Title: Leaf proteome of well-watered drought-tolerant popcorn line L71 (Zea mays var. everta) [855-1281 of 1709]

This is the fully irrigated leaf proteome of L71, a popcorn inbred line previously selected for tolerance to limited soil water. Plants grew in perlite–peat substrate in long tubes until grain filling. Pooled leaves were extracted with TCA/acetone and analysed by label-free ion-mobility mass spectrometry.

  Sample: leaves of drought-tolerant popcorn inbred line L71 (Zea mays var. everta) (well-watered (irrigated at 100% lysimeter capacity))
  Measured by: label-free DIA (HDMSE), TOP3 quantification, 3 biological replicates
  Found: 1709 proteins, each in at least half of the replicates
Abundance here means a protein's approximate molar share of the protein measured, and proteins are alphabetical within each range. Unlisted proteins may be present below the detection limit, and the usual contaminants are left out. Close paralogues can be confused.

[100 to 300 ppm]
  A0A1X7YE53 (Uncharacterized protein)
  A0A1X7YED4 (Uncharacterized protein)
  A0A1X7YEY9 (Aldehyde dehydrogenase)
  A0A1X7YF30 (Epimerase domain-containing protein)
  A0A1X7YIH8 (Uncharacterized protein)
  A0A1X8LQR9 (Uncharacterized protein)
  A0A3B6UA81 (Ribosomal_L2_C domain-containing protein)
  A0A3B6UA96 (30S ribosomal protein S19, chloroplastic)
  AMADH1B (Aminoaldehyde dehydrogenase 1b)
  AR4 (Aldose reductase)
  CAPP2 (Phosphoenolpyruvate carboxylase 2)
  CHIA (Endochitinase A)
  cl2-1 (Legumin-like protein)
  cl2-2 (Legumin-like protein)
  DCVR (Divinyl chlorophyllide a 8-vinyl-reductase, chloroplastic)
  DRE2 (Anamorsin homolog)
  FRI2 (Ferritin-2, chloroplastic)
  GAPN (NADP-dependent glyceraldehyde-3-phosphate dehydrogenase)
  GLNA1 (Glutamine synthetase root isozyme 1)
  GLNA2 (Glutamine synthetase root isozyme 2)
  GLNA5 (Glutamine synthetase root isozyme 5)
  GSTF4 (Glutathione S-transferase 4)
  LOC100136885 (Superoxide dismutase)
  LOC100191240 (Putative aldo-keto reductase 4)
  LOC100191314 (60S ribosomal protein L4-1)
  LOC100191408 (Heat shock 70 kDa protein, mitochondrial)
  LOC100191463 (UTP--glucose-1-phosphate uridylyltransferase)
  LOC100191526 (NAD(P)-linked oxidoreductase superfamily protein)
  LOC100191877 (N-acetyl-glutamate semialdehyde dehydrogenase)
  LOC100191932 (Pyridoxal phosphate homeostasis protein)
  LOC100191938 (DREPP4 protein)
  LOC100192036 (NAD(P)-binding Rossmann-fold superfamily protein)
  LOC100192461 (Serine hydroxymethyltransferase)
  LOC100192501 (3-ketoacyl-CoA thiolase 2 peroxisomal)
  LOC100192603 (Peroxidase)
  LOC100192768 (Soluble epoxide hydrolase)
  LOC100192949 (40S ribosomal protein S19)
  LOC100193006 (Acyl carrier protein)
  LOC100193614 (Glutamate dehydrogenase)
  LOC100193695 (Ketol-acid reductoisomerase)
  LOC100193740 (L-ascorbate peroxidase)
  LOC100194026 (Elongation factor Tu)
  LOC100194039 (4-hydroxy-tetrahydrodipicolinate reductase 2 chloroplastic)
  LOC100194050 (Phosphoenolpyruvate carboxylase family protein)
  LOC100194151 (Cytochrome c1 1 heme protein mitochondrial)
  LOC100194152 (Thioredoxin superfamily protein)
  LOC100194348 (Aldo-keto reductase family 4 member C9)
  LOC100216648 (Succinate dehydrogenase [ubiquinone] iron-sulfur subunit, mitochondrial)
  LOC100216885 (Outer envelope pore protein 37 chloroplastic)
  LOC100216899 (50S ribosomal protein L31)
  LOC100216924 (Cytochrome B5 isoform D)
  LOC100272259 (Chaperonin CPN60-like 2 mitochondrial)
  LOC100272300 (Thioredoxin-dependent peroxiredoxin)
  LOC100272563 (Methenyltetrahydrofolate cyclohydrolase)
  LOC100272696 (GrpE protein homolog)
  LOC100272718 (Clavaminate synthase-like protein)
  LOC100272721 (Arginase 1 mitochondrial)
  LOC100272818 (Aspartyl protease AED1)
  LOC100272828 (Nucleic acid-binding OB-fold-like protein)
  LOC100273138 (Putative aldo-keto reductase 4)
  LOC100273201 (50S ribosomal protein L24)
  LOC100273202 (Carboxypeptidase)
  LOC100273233 (Regulator of chromosome condensation2)
  LOC100273405 (Elongation factor Tu)
  LOC100273413 (Nitrilase-like protein 2)
  LOC100274034 (Trigger factor)
  LOC100274094 (Protein CHLORORESPIRATORY REDUCTION 6 chloroplastic)
  LOC100274153 (Signal recognition particle 54 kDa protein chloroplastic)
  LOC100274292 (Hydroxyproline-rich glycoprotein family protein)
  LOC100274318 (Mitochondrial dicarboxylate/tricarboxylate transporter DTC)
  LOC100274480 (Putative desiccation-related protein LEA14)
  LOC100274532 (Lecithin-cholesterol acyltransferase-like 1)
  LOC100274547 (RNA binding protein 1)
  LOC100275174 (Citrate synthase)
  LOC100275372 (Hydroxyproline-rich glycoprotein family protein)
  LOC100275494 (Sulfurtransferase)
  LOC100275650 (Uncharacterized protein)
  LOC100276924 (Metallo-hydrolase/oxidoreductase superfamily protein)
  LOC100277024 (Nudix hydrolase 14 chloroplastic)
  LOC100277079 (Calcium-binding EF-hand family protein)
  LOC100277385 (Protein-ribulosamine 3-kinase, chloroplastic)
  LOC100277419 (Protein DJ-1 homolog B)
  LOC100278102 (Uncharacterized protein)
  LOC100279195 (Ureidoglycolate hydrolase)
  LOC100279206 (Carboxypeptidase)
  LOC100279441 (DUF1995 domain protein)
  LOC100279549 (UDP-glucose 6-dehydrogenase)
  LOC100279565 (Pyruvate phosphate dikinase regulatory protein 2)
  LOC100279740 (Ubiquitin-conjugating enzyme E2 variant 1C)
  LOC100279917 (3-oxoacyl-[acyl-carrier-protein] synthase)
  LOC100279926 (Shepherd-like1)
  LOC100280077 (Peroxidase)
  LOC100280147 (Protease Do-like 2 chloroplastic)
  LOC100280198 (Alba DNA/RNA-binding protein)
  LOC100280296 (Glucose-6-phosphate 1-epimerase)
  LOC100280325 (GDP-mannose 3,5-epimerase 2 isoform 1)
  LOC100280388 (SKP1-like protein)
  LOC100280528 (OB-fold nucleic acid binding domain containing protein)
  LOC100280556 (60S ribosomal protein L27)
  LOC100280580 (Membrane steroid-binding protein 1)
  LOC100280821 (Proteasome subunit beta)
  LOC100281068 (D-fructose-1,6-bisphosphate 1-phosphohydrolase)
  LOC100281148 (SNF7 family protein)
  LOC100281340 (PsbP domain-containing protein 3 chloroplastic)
  LOC100281348 (Plastid-specific 30S ribosomal protein 2)
  LOC100281592 (Glucose-6-phosphate isomerase)
  LOC100281795 (Chlorophyll a-b binding protein, chloroplastic)
  LOC100281811 (Actin-7)
  LOC100281854 (NAD(P)H-dependent oxidoreductase)
  LOC100281886 (Cysteine proteinases superfamily protein)
  LOC100281960 (60S ribosomal protein L12)
  LOC100281999 (Peptide-methionine (R)-S-oxide reductase)
  LOC100282031 (Peptidylprolyl isomerase)
  LOC100282053 (S-formylglutathione hydrolase)
  LOC100282189 (Thioredoxin-like protein CDSP32 chloroplastic)
  LOC100282200 (Vegetative storage protein PNI288)
  LOC100282376 (Glucose-6-phosphate 1-epimerase)
  LOC100282424 (UDP-sulfoquinovose synthase chloroplastic)
  LOC100282495 (Grx_C4-glutaredoxin subgroup I)
  LOC100282547 (60S ribosomal protein L33-B)
  LOC100282592 (Co-chaperone protein SBA1)
  LOC100282614 (UDP-arabinopyranose mutase)
  LOC100282634 (Rhodanese-like domain containing protein)
  LOC100282752 (Glucose-6-phosphate 1-epimerase)
  LOC100282760 (4-(cytidine-5'-diphospho)-2-C-methyl-D-erythritol kinase)
  LOC100282762 (Ubiquitin receptor RAD23)
  LOC100282910 (Threonine endopeptidase)
  LOC100283093 (GroES-like zinc-binding alcohol dehydrogenase family protein)
  LOC100283101 (60S ribosomal protein L18a)
  LOC100283161 (Germin-like protein)
  LOC100283190 (Nucleic acid-binding OB-fold-like protein)
  LOC100283444 (Aspartyl-tRNA synthetase)
  LOC100283449 (Beta alanine synthase1)
  LOC100283456 (Acetylornithine deacetylase)
  LOC100283562 (Pyridoxal kinase)
  LOC100283737 (Nucleic acid-binding OB-fold-like protein)
  LOC100283742 (Thioredoxin reductase)
  LOC100283964 ([Acyl-carrier-protein] S-malonyltransferase)
  LOC100283981 (Proteasome subunit beta)
  LOC100283982 (Protein-methionine-S-oxide reductase)
  LOC100284027 (Carnitine racemase/ catalytic)
  LOC100284052 (Delta-aminolevulinic acid dehydratase)
  LOC100284080 (Transaldolase)
  LOC100284083 (Putative plastid-lipid-associated protein 2 chloroplastic)
  LOC100284305 (ADP,ATP carrier protein)
  LOC100284317 (Glucose-6-phosphate 1-dehydrogenase)
  LOC100284326 (Mitochondrial import inner membrane translocase subunit Tim17/Tim22/Tim23 family protein)
  LOC100284372 (Nascent polypeptide-associated complex subunit beta)
  LOC100284387 (Chitinase)
  LOC100284489 (UMP pyrophosphorylase)
  LOC100284566 (Heterogeneous nuclear ribonucleoprotein A3-like protein 2)
  LOC100284589 (3-isopropylmalate dehydrogenase)
  LOC100284673 (Phenolic glucoside malonyltransferase 1)
  LOC100284697 (Eukaryotic initiation factor 4A)
  LOC100284707 (Elongation factor 1-alpha)
  LOC100284805 (10-deacetylbaccatin III 10-O-acetyltransferase)
  LOC100284811 (Phosphatase DCR2)
  LOC100284812 (GrpE protein homolog)
  LOC100284862 (Putative elongation factor 1-gamma 2)
  LOC100284885 (Ornithine transcarbamylase)
  LOC100285075 (Ubiquitin-fold modifier 1)
  LOC100285102 (Protein TIC 40 chloroplastic)
  LOC100285201 (Transaminase/ transferase, transferring nitrogenous groups)
  LOC100285226 (14-3-3-like protein)
  LOC100285293 (1-aminocyclopropane-1-carboxylate oxidase)
  LOC100285670 (Activator of 90 kDa heat shock protein ATPase)
  LOC100285685 (Purple acid phosphatase)
  LOC100285758 (Peptidylprolyl isomerase)
  LOC100285866 (Zinc-binding protein)
  LOC100285908 (Opaque endosperm7)
  LOC100285964 (50S ribosomal protein L6)
  LOC100286086 (EMB1374 isoform 1)
  LOC100303864 (Grx_C2.1-glutaredoxin subgroup I)
  LOC100382057 (Ubiquitin-conjugating enzyme E2 variant 1C)
  LOC100382265 (Chloroplast ribulose bisphosphate carboxylase/oxygenase activase)
  LOC100382295 (UTP--glucose-1-phosphate uridylyltransferase)
  LOC100382437 (Chaperone DNA J homolog1)
  LOC100382880 (Cell division cycle protein 48)
  LOC100383062 (40S ribosomal protein S2-1)
  LOC100383462 (L-ascorbate peroxidase)
  LOC100383653 (Chaperone protein ClpD chloroplastic)
  LOC100383847 (2-oxoglutarate dehydrogenase E1 component)
  LOC100384355 (Cytochrome b-c1 complex subunit 7)
  LOC100422791 (Nascent polypeptide-associated complex subunit beta)
  LOC100501088 (Lipase-like)
  LOC100501574 (Rhodanese/Cell cycle control phosphatase superfamily protein)
  LOC100501647 (Hsp70-Hsp90 organizing protein 3)
  LOC100502254 (Adenylate kinase)
  LOC100502334 (Cyclase family protein)
  LOC100856929 (HSP20-like chaperones superfamily protein)
  LOC101027095 (NAD(P)H dehydrogenase (quinone))
  LOC103626827 (Subtilisin-like protease SBT5.3)
  LOC103626952 (Chloroplast processing peptidase)
  LOC103627361 (60S ribosomal protein L6)
  LOC103627890 (Carboxyl-terminal-processing peptidase 2 chloroplastic)
  LOC103628960 (Peroxidase)
  LOC103629163 (Putative acetylornithine/succinylornithine aminotransferase family protein)
  LOC103630203 (40S ribosomal protein S21)
  LOC103632020 (ABC transporter F family member 4)
  LOC103632817 (Copper transporter)
  LOC103632841 (Mitochondrial phosphate carrier protein 2 mitochondrial)
  LOC103634744 (Peptidylprolyl isomerase)
  LOC103634793 (Protein ABCI7 chloroplastic)
  LOC103636016 (Carbamoyl-phosphate synthase (glutamine-hydrolyzing))
  LOC103641409 (Beta-glucosidase 17)
  LOC103641883 (Elongation factor G, chloroplastic)
  LOC103643291 (14-3-3-like protein)
  LOC103644298 (Elongation factor 2)
  LOC103645840 (D-3-phosphoglycerate dehydrogenase)
  LOC103652717 (Heat shock 70 kDa protein 3)
  LOC103654082 (Uncharacterized protein)
  LOC107522038 (Putative carboxylesterase 15)
  LOC541781 (Acetyltransferase component of pyruvate dehydrogenase complex)
  LOC541818 (Prohibitin)
  LOC541830 (Glutathione transferase)
  LOC542185 (Chaperonin 60 subunit beta 2 chloroplastic)
  LOC542328 (H(+)-exporting diphosphatase)
  LOC542519 (Peptidylprolyl isomerase)
  LOC542550 (Cytochrome b-c1 complex subunit Rieske, mitochondrial)
  LOC542656 (Methenyltetrahydrofolate cyclohydrolase)
  LOC542698 (Isocitrate dehydrogenase)
  LOC606444 (4-hydroxyphenylpyruvate dioxygenase)
  mbd115 (Brain acid soluble protein 1)
  nfa104 (Nucleosome/chromatin assembly factor A)
  NIR (Ferredoxin--nitrite reductase, chloroplastic)
  PDIL2-3 (Protein disulfide-isomerase)
  PDS (15-cis-phytoene desaturase, chloroplastic/chromoplastic)
  PER1 (Peroxidase 1)
  PER66 (Peroxidase 66)
  PSBD (Photosystem II D2 protein)
  RL10 (60S ribosomal protein L10)
  RR8 (30S ribosomal protein S8, chloroplastic)
  SCRK2 (Fructokinase-2)
  THI41 (Thiamine thiazole synthase 1, chloroplastic)
  THI42 (Thiamine thiazole synthase 2, chloroplastic)
  YPTM2 (GTP-binding protein YPTM2)
  ZEAMMB73_Zm00001d001941 (Invertase cell wall4)
  ZEAMMB73_Zm00001d001995 (p-loop containing nucleoside triphosphate hydrolase superfamily protein)
  ZEAMMB73_Zm00001d002585 (Prolyl-tRNA synthetase)
  ZEAMMB73_Zm00001d002853 (Putative beta-D-xylosidase 6)
  ZEAMMB73_Zm00001d003894 (Double Clp-N motif-containing P-loop nucleoside triphosphate hydrolase superfamily protein)
  ZEAMMB73_Zm00001d004123 (Lactoylglutathione lyase)
  ZEAMMB73_Zm00001d004552 (Phosphoglycerate mutase-like protein)
  ZEAMMB73_Zm00001d004564 (Aconitate hydratase)
  ZEAMMB73_Zm00001d004568 (60 kDa jasmonate-induced protein)
  ZEAMMB73_Zm00001d005276 (Polyadenylate-binding protein 2)
  ZEAMMB73_Zm00001d005346 (Aldo-keto reductase/ oxidoreductase)
  ZEAMMB73_Zm00001d005762 (Alpha/beta-Hydrolases superfamily protein)
  ZEAMMB73_Zm00001d006008 (Heat shock protein 90-2)
  ZEAMMB73_Zm00001d006036 (Heat shock 70 kDa protein 9 mitochondrial)
  ZEAMMB73_Zm00001d006342 (Mo-molybdopterin cofactor sulfurase)
  ZEAMMB73_Zm00001d006402 (Photosystem I assembly protein Ycf4)
  ZEAMMB73_Zm00001d007301 (Protein disulfide-isomerase)
  ZEAMMB73_Zm00001d007858 (Pyridoxal reductase chloroplastic)
  ZEAMMB73_Zm00001d008573 (Calmodulin protein 2, touch-induced)
  ZEAMMB73_Zm00001d009343 (Putative ribosomal protein S4 (RPS4A) family protein)
  ZEAMMB73_Zm00001d010321 (Pyruvate, phosphate dikinase)
  ZEAMMB73_Zm00001d010733 (Ras-related protein RABG3f)
  ZEAMMB73_Zm00001d011125 (Putative USP family protein)
  ZEAMMB73_Zm00001d011130 (Nucleosome assembly protein 1)
  ZEAMMB73_Zm00001d011162 (Ras-related protein RABD2c)
  ZEAMMB73_Zm00001d011178 (Cysteine sulfinate desulfinase/cysteine desulfurase and related enzymes)
  ZEAMMB73_Zm00001d012036 (UDP-glucose-fructose-phosphate glucosyltransferase)
  ZEAMMB73_Zm00001d012161 (60S ribosomal protein L5-1 homolog b)
  ZEAMMB73_Zm00001d012378 (SOUL heme-binding family protein)
  ZEAMMB73_Zm00001d012978 (40S ribosomal protein S23-2)
  ZEAMMB73_Zm00001d013076 (60S ribosomal protein L4-1)
  ZEAMMB73_Zm00001d013410 (Actin-1)
  ZEAMMB73_Zm00001d013635 (Glucan endo-1,3-beta-D-glucosidase)
  ZEAMMB73_Zm00001d013777 (Myb-like domain-containing protein)
  ZEAMMB73_Zm00001d013885 (Putative plastid-lipid-associated protein 10 chloroplastic)
  ZEAMMB73_Zm00001d013911 (Malic enzyme)
  ZEAMMB73_Zm00001d014341 (Peroxidase)
  ZEAMMB73_Zm00001d014606 (Peroxidase)
  ZEAMMB73_Zm00001d014993 (Luminal-binding protein 2)
  ZEAMMB73_Zm00001d015004 (Protein LOW PSII ACCUMULATION 3 chloroplastic)
  ZEAMMB73_Zm00001d015366 (Hydroxymethylbilane synthase)
  ZEAMMB73_Zm00001d015821 (Pectin lyase-like superfamily protein)
  ZEAMMB73_Zm00001d016303 (Adenylate kinase)
  ZEAMMB73_Zm00001d016358 (Putative elongation factor 1-gamma 2)
  ZEAMMB73_Zm00001d017118 (Protein HHL1 chloroplastic)
  ZEAMMB73_Zm00001d017239 (RAN GTPase-activating protein 2)
  ZEAMMB73_Zm00001d017770 (Inorganic diphosphatase)
  ZEAMMB73_Zm00001d017985 (Pyruvate dehydrogenase E1 component subunit alpha)
  ZEAMMB73_Zm00001d018230 (Bifunctional D-cysteine desulfhydrase/1-aminocyclopropane-1-carboxylate deaminase mitochondrial)
  ZEAMMB73_Zm00001d018619 (Peroxidase)
  ZEAMMB73_Zm00001d018639 (Pentatricopeptide repeat-containing protein ELI1 chloroplastic)
  ZEAMMB73_Zm00001d018758 (Succinate dehydrogenase1)
  ZEAMMB73_Zm00001d019034 (Thioredoxin)
  ZEAMMB73_Zm00001d019176 (Glutaredoxin-dependent peroxiredoxin)
  ZEAMMB73_Zm00001d019262 (Proteasome endopeptidase complex)
  ZEAMMB73_Zm00001d019467 (Spermidine synthase 2)
  ZEAMMB73_Zm00001d019568 (Phosphoglucosamine mutase family protein)
  ZEAMMB73_Zm00001d020669 (Formyltetrahydrofolate synthetase)
  ZEAMMB73_Zm00001d020732 (Gibberellin receptor GID1L2)
  ZEAMMB73_Zm00001d021572 (UDP-glycosyltransferase 71B1)
  ZEAMMB73_Zm00001d022032 (rRNA N-glycosidase)
  ZEAMMB73_Zm00001d022242 (PLASMODESMATA CALLOSE-BINDING PROTEIN 5)
  ZEAMMB73_Zm00001d022327 (Gibberellin receptor GID1L2)
  ZEAMMB73_Zm00001d022381 (NADPH-dependent thioredoxin reductase 3)
  ZEAMMB73_Zm00001d023222 (E1 ubiquitin-activating enzyme)
  ZEAMMB73_Zm00001d024000 (Beta-glucosidase3)
  ZEAMMB73_Zm00001d024158 (Protein RAE1)
  ZEAMMB73_Zm00001d024635 (Chaperone protein dnaJ A6 chloroplastic)
  ZEAMMB73_Zm00001d024952 (Aconitate hydratase)
  ZEAMMB73_Zm00001d025273 (Double Clp-N motif-containing P-loop nucleoside triphosphate hydrolase superfamily protein)
  ZEAMMB73_Zm00001d025617 (General regulatory factor2)
  ZEAMMB73_Zm00001d026490 (Plasma membrane ATPase)
  ZEAMMB73_Zm00001d027242 (Granule-bound starch synthase 1 chloroplastic/amyloplastic)
  ZEAMMB73_Zm00001d027580 (Mitochondrial outer membrane protein porin 4)
  ZEAMMB73_Zm00001d027944 (Uncharacterized protein)
  ZEAMMB73_Zm00001d028373 (Translocon of outer membrane of chloroplast35)
  ZEAMMB73_Zm00001d028377 (Small nuclear ribonucleoprotein Sm D3)
  ZEAMMB73_Zm00001d028775 (Thioredoxin superfamily protein)
  ZEAMMB73_Zm00001d028782 (Eukaryotic translation initiation factor 2 subunit alpha)
  ZEAMMB73_Zm00001d028895 (ATP-dependent Clp protease proteolytic subunit)
  ZEAMMB73_Zm00001d028915 (Chloroplast protein HCF243)
  ZEAMMB73_Zm00001d029036 (Hydroxyacylglutathione hydrolase cytoplasmic)
  ZEAMMB73_Zm00001d029120 (AAA-type ATPase family protein)
  ZEAMMB73_Zm00001d029848 (Branched-chain-amino-acid aminotransferase)
  ZEAMMB73_Zm00001d030009 (Haloacid dehalogenase-like hydrolase domain-containing protein Sgpp)
  ZEAMMB73_Zm00001d030677 (Diaminopimelate epimerase)
  ZEAMMB73_Zm00001d030701 (Ribose-5-phosphate isomerase)
  ZEAMMB73_Zm00001d030725 (Heat shock protein 70)
  ZEAMMB73_Zm00001d030859 (Serine hydroxymethyltransferase)
  ZEAMMB73_Zm00001d031325 (25.3 kDa heat shock protein chloroplastic)
  ZEAMMB73_Zm00001d031494 (Putative L-ascorbate peroxidase 6)
  ZEAMMB73_Zm00001d031701 (60S ribosomal protein L38)
  ZEAMMB73_Zm00001d031825 (ATP synthase subunit d, mitochondrial)
  ZEAMMB73_Zm00001d031945 (Thioredoxin family protein)
  ZEAMMB73_Zm00001d032051 (Chlorophyll a-b binding protein, chloroplastic)
  ZEAMMB73_Zm00001d032127 (Peptidylprolyl isomerase)
  ZEAMMB73_Zm00001d032282 (Alpha-aminoacylpeptide hydrolase)
  ZEAMMB73_Zm00001d032531 (Membrane steroid-binding protein 1)
  ZEAMMB73_Zm00001d032615 (Protein TIC110 chloroplastic)
  ZEAMMB73_Zm00001d032804 (Inosine triphosphate pyrophosphatase)
  ZEAMMB73_Zm00001d033338 (NAD(P)-linked oxidoreductase superfamily protein)
  ZEAMMB73_Zm00001d033665 (30S ribosomal protein S13 chloroplastic)
  ZEAMMB73_Zm00001d033747 (Glutamine synthetase)
  ZEAMMB73_Zm00001d033983 (Aluminum induced protein with YGL and LRDR motifs)
  ZEAMMB73_Zm00001d034059 (60S ribosomal protein L13a-1)
  ZEAMMB73_Zm00001d034724 (50S ribosomal protein L18 chloroplastic)
  ZEAMMB73_Zm00001d034807 (Late embryogenesis abundant protein group 2)
  ZEAMMB73_Zm00001d034853 (Uncharacterized protein)
  ZEAMMB73_Zm00001d034865 (Pentatricopeptide repeat-containing protein mitochondrial)
  ZEAMMB73_Zm00001d035672 (NAD(P)-binding Rossmann-fold superfamily protein)
  ZEAMMB73_Zm00001d036401 (Endoplasmin-like protein)
  ZEAMMB73_Zm00001d037018 (DUF538 family protein)
  ZEAMMB73_Zm00001d037240 (Glutathione S-transferase DHAR3 chloroplastic)
  ZEAMMB73_Zm00001d037693 (Malic enzyme)
  ZEAMMB73_Zm00001d037770 (AIR synthase)
  ZEAMMB73_Zm00001d037818 (AIR carboxylase)
  ZEAMMB73_Zm00001d037918 (Non-cyanogenic beta-glucosidase)
  ZEAMMB73_Zm00001d038456 (Chaperonin)
  ZEAMMB73_Zm00001d038505 (Peptidyl-prolyl cis-trans isomerase CYP37 chloroplastic)
  ZEAMMB73_Zm00001d038652 (Thioredoxin H-type)
  ZEAMMB73_Zm00001d038776 (Putative mitochondrial-processing peptidase subunit alpha-2 chloroplastic/mitochondrial)
  ZEAMMB73_Zm00001d039106 (40S ribosomal protein S12)
  ZEAMMB73_Zm00001d039146 (Carboxypeptidase)
  ZEAMMB73_Zm00001d039664 (Retrovirus-related Pol polyprotein LINE-1)
  ZEAMMB73_Zm00001d039670 (Phospholipase D)
  ZEAMMB73_Zm00001d040235 (Cysteine synthase)
  ZEAMMB73_Zm00001d040705 (Peroxidase)
  ZEAMMB73_Zm00001d041290 (Methyl binding domain105)
  ZEAMMB73_Zm00001d041569 (Translocon-associated protein beta (TRAPB) family protein)
  ZEAMMB73_Zm00001d042323 (40S ribosomal protein S7)
  ZEAMMB73_Zm00001d042625 (Pectinesterase)
  ZEAMMB73_Zm00001d043137 (Proteasome subunit alpha type)
  ZEAMMB73_Zm00001d043195 (Metacaspase-6)
  ZEAMMB73_Zm00001d043261 (Universal stress protein PHOS34)
  ZEAMMB73_Zm00001d043382 (Aspartate aminotransferase)
  ZEAMMB73_Zm00001d044224 (Cysteine sulfinate desulfinase/cysteine desulfurase and related enzymes)
  ZEAMMB73_Zm00001d044434 (Putative inactive receptor kinase)
  ZEAMMB73_Zm00001d044916 (Acylaminoacyl-peptidase1)
  ZEAMMB73_Zm00001d044920 (NAD(P)H dehydrogenase C1)
  ZEAMMB73_Zm00001d044925 (CP12-1)
  ZEAMMB73_Zm00001d045315 (Proteasome subunit beta)
  ZEAMMB73_Zm00001d045577 (60S ribosomal protein L9-1)
  ZEAMMB73_Zm00001d045858 (Plasma membrane-associated cation-binding protein 1)
  ZEAMMB73_Zm00001d046456 (3-hydroxyisobutyryl-CoA hydrolase-like protein 3 mitochondrial)
  ZEAMMB73_Zm00001d046629 (Protein TIC 21 chloroplastic)
  ZEAMMB73_Zm00001d047235 (Carboxypeptidase)
  ZEAMMB73_Zm00001d047498 (Serine/arginine-rich-splicing factor SR34)
  ZEAMMB73_Zm00001d047797 (UDP-glucuronic acid decarboxylase 5)
  ZEAMMB73_Zm00001d048102 (Peptidase beta subunit)
  ZEAMMB73_Zm00001d048253 (40S ribosomal protein Sa-1)
  ZEAMMB73_Zm00001d048373 (Carotenoid 910(9'10')-cleavage dioxygenase 1)
  ZEAMMB73_Zm00001d048409 (Cell division control protein 48 homolog D)
  ZEAMMB73_Zm00001d049922 (Carboxypeptidase)
  ZEAMMB73_Zm00001d050130 (IMP dehydrogenase)
  ZEAMMB73_Zm00001d050336 (Methylcrotonoyl-CoA carboxylase beta chain mitochondrial)
  ZEAMMB73_Zm00001d050339 (Betaine aldehyde dehydrogenase 2 mitochondrial)
  ZEAMMB73_Zm00001d050637 (SAM domain family protein)
  ZEAMMB73_Zm00001d050810 (2-hydroxy-3-oxopropionate reductase)
  ZEAMMB73_Zm00001d050965 (Isocitrate dehydrogenase)
  ZEAMMB73_Zm00001d050967 (Isocitrate dehydrogenase)
  ZEAMMB73_Zm00001d051112 (RAN GTPase-activating protein 2)
  ZEAMMB73_Zm00001d051211 (Proteasome subunit alpha type)
  ZEAMMB73_Zm00001d051250 (Thioredoxin)
  ZEAMMB73_Zm00001d051392 (Glutathione peroxidase)
  ZEAMMB73_Zm00001d051779 (Putative aspartyl protease)
  ZEAMMB73_Zm00001d052062 (Splicing factor, arginine/serine-rich 7)
  ZEAMMB73_Zm00001d052335 (Peroxidase)
  ZEAMMB73_Zm00001d052425 (Non-reducing end alpha-L-arabinofuranosidase)
  ZEAMMB73_Zm00001d052443 (ADP-ribosylation factor 2)
  ZEAMMB73_Zm00001d052885 (30S ribosomal protein S8, chloroplastic)
  ZEAMMB73_Zm00001d053107 (Tyrosine aminotransferase)
  ZEAMMB73_Zm00001d053308 (3-hydroxyacyl-CoA dehydrogenase)
  ZEAMMB73_Zm00001d053776 (Aldehyde dehydrogenase)
  ZEAMMB73_Zm00001d053906 (Transcription regulator)
  ZEAMMB73_Zm00001d053974 (DUF1995 domain-containing protein)
  ZEAMMB73_Zm00001d054089 (Putative TCP-1/cpn60 chaperonin family protein isoform 1)

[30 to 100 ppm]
  LOC100192838 (PsbP domain-containing protein 5 chloroplastic)
  LOC100273471 (RNA-binding (RRM/RBD/RNP motifs) family protein)
  LOC100274506 (3-oxoacyl-[acyl-carrier-protein] reductase)
  LOC100283257 (Glutathione peroxidase)
  LOC100382178 (UBP1-associated protein 2C)
  LOC606419 (Adenosine 5'-phosphosulfate reductase-like1)
  mbd106 (Methyl binding domain106)
  TBB7 (Tubulin beta-7 chain)
  ZEAMMB73_Zm00001d013667 (Methyl-CpG-binding domain-containing protein 11)
  ZEAMMB73_Zm00001d022510 (Amylomaltase)
  ZEAMMB73_Zm00001d023892 (Shikimate dehydrogenase)
  ZEAMMB73_Zm00001d030114 (60S ribosomal protein L7-2)
  ZEAMMB73_Zm00001d049282 (Cytokinin-O-glucosyltransferase 1)
  ZEAMMB73_Zm00001d050265 (Hypersensitive-induced response protein 2)
  ZEAMMB73_Zm00001d053816 (Thiosulfate/3-mercaptopyruvate sulfurtransferase 1 mitochondrial)